**TMEM47 (Transmembrane protein 47) in Homo sapiens**

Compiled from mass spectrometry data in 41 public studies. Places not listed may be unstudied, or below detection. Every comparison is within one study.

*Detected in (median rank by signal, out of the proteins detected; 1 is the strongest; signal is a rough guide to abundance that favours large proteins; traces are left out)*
  IMR-90 cells | rank 1300 of 7500 (1 study)
  left ventricle myocardium | rank 840 of 2800 (1 study)
  heart | rank 1800 of 4200 (1 study)
  Ewing sarcoma cells | rank 2400 of 7300 (1 study)
  differentiated neurons | rank 1700 of 3200 (1 study)
  iPSC-derived dopaminergic neurons | rank 2900 of 8800 (1 study)
  dermal fibroblasts | rank 2400 of 5300 (4 studies, 1200 to 5400)
  hepatic stellate cells | rank 2700 of 6400 (1 study)
  olfactory bulb | rank 2100 of 3300 (1 study)
  myocardium | rank 3100 of 6000 (1 study)
  skin fibroblasts | rank 3100 of 5000 (2 studies, 2700 to 3500)
  gingival fibroblasts (Homo sapiens with Human alphaherpesvirus 1) | rank 3100 of 5200 (1 study)
  fibroblasts | rank 3200 of 4700 (3 studies, 2800 to 4800)
  cortical organoids | rank 3200 of 4800 (1 study)
  iPSC-derived astrocytes | rank 3700 of 5200 (1 study)
  HAP1 cells | rank 4700 of 7900 (2 studies, 4100 to 5400)
  iPSC-derived retinal pigment epithelium | rank 4800 of 7600 (1 study)
  SK-MEL-147 cells | rank 5300 of 8000 (1 study)

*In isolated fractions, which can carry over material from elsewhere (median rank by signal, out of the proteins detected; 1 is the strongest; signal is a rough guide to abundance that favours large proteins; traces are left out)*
  ARPE-19 cells, early endosomes | rank 96 of 2600 (1 study)
  ARPE-19 cells, late endosomes | rank 180 of 2400 (1 study)
  ARPE-19 cells, extracellular vesicles | rank 170 of 1700 (1 study)
  IMR-90 cells, soluble fraction | rank 560 of 7100 (1 study)
  IMR-90 cells, insoluble fraction | rank 1000 of 7300 (1 study)
  vascular smooth muscle cells, extracellular vesicles | rank 820 of 3900 (1 study)

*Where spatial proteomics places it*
  plasma membrane | MRC-5 cells, HFFF2 cells, fibroblasts

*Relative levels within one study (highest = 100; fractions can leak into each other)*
  fractions of neural stem cells: nucleus 100, whole 64, cytosol 48

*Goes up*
  human ASC/TERT1 adipose-derived mesenchymal stem cells carrying an empty vector | osteogenic induction for 14 days vs growth medium (day 0), mock control cells | 1.8x (n=3)
  human Calu-3 lung adenocarcinoma cells | alpha variant SARS-CoV-2 (7 days) vs not infected | 1.5x (n=3)
  human neocortex-derived neuroepithelial stem cell cultures | 30 days of differentiation vs undifferentiated stem cells | 7.4x (n=3)
  human neocortex-derived neuroepithelial stem cell cultures | 60 days of differentiation vs undifferentiated stem cells | 11x (n=3)
  human neocortex-derived neuroepithelial stem cell cultures | 90 days of differentiation vs undifferentiated stem cells | 11x (n=3)
  human neocortex-derived neuroepithelial stem cell cultures | 120 days of differentiation vs undifferentiated stem cells | 19x (n=2)
  left ventricular myocardium of adult women | non-peripartum cardiomyopathy vs healthy donors | 1.7x (n=4)
  proliferative early-passage human IMR90 lung fibroblasts | Inflachromene (5 days) vs untreated | 2.1x (n=3)
  proliferative early-passage human IMR90 lung fibroblasts | DMAG-17 (3 days) vs untreated | 1.9x (n=3)
  immortalized human KM155C25 skeletal muscle satellite cells | differentiation day 3 (72 h) vs proliferating myoblasts (day -1) | 1.3x (n=3)
  early-stage non-small cell lung cancer tumours | large cell neuroendocrine carcinoma vs adenocarcinoma | 1.6x (n=10)
  in vitro differentiated human SGBS adipocytes | 10 µM TBBPA vs DMSO (4 days) | 1.8x (n=4)
  in vitro differentiated human SGBS adipocytes | 10 µM TCBPA vs DMSO (4 days) | 1.6x (n=4)
  in vitro differentiated human SGBS adipocytes | 10 µM TBBPA vs DMSO (8 days) | 4.3x (n=4)
  in vitro differentiated human SGBS adipocytes | 10 µM TCBPA vs DMSO (8 days) | 2.2x (n=4)

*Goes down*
  human gingival fibroblasts cultured in vitro | HSV-1 infection 36 h vs 0 h | 1.5x (n=3)
  human gingival fibroblasts cultured in vitro | HSV-1 infection 48 h vs 0 h | 1.6x (n=3)
  human gingival fibroblasts cultured in vitro | HSV-1 infection 72 h vs 0 h | 1.8x (n=3)
  human induced pluripotent stem cells 201B7 vs human dermal fibroblasts HDF1388 in culture | iPSC 201B7 vs parental dermal fibroblasts | quantified only in Fibroblasts (n=3)
  primary human myotubes differentiated in culture from skeletal muscle myoblasts in serum-free medium | IGF1 supplementation vs none, day 7 of differentiation | 1.8x (n=4)
  tissue-engineered human veins | reconditioning with whole blood vs decellularized | 1.3x (n=15)

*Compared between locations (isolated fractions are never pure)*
  extracellular vesicles isolated by density gradient from postmortem brain tissue of individuals with Alzheimer's disease | density fraction 4 (endo-lysosomal-enriched EVs) vs fraction 1 (plasma membrane-enriched EVs) | 1.7x higher (n=8)
  serum-free conditioned medium of human MRC5 lung fibroblasts | extracellular vesicle fraction vs soluble factor fraction | quantified only in EV fraction (n=5)
  human neural stem cells | nucleus vs whole cell input | 1.5x higher (n=4)
  human neural stem cells | nucleus vs cytosol | 2x higher (n=4)

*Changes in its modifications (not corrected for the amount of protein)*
  S6 phosphorylation (Q9BQJ4): human RPE1 epithelial cells | DYRK1B-SFB overexpression (doxycycline, 36 h) vs DYRK1B control line | 1.5x lower (n=2)
  S6 phosphorylation (Q9BQJ4): human RPE-1 retinal pigment epithelial cells | DYRK1A(WT)-SFB overexpression vs parental | 2.9x higher (n=4)
  S6 phosphorylation (Q9BQJ4): human RPE-1 retinal pigment epithelial cells | kinase-dead DYRK1A(K188R)-SFB vs wild-type DYRK1A-SFB overexpression | 2.4x lower (n=4)